## Ribosome maturation protein SBDS (EGM_12481), Macaca fascicularis

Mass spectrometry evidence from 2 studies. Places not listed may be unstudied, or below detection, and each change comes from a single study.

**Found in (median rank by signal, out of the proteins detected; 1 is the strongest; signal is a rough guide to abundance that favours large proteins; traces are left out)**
  spinal cord  rank 1000 of 5200 (1 study)
  cerebral cortex  rank 1900 of 5300 (1 study)
  liver  rank 2300 of 4300 (1 study)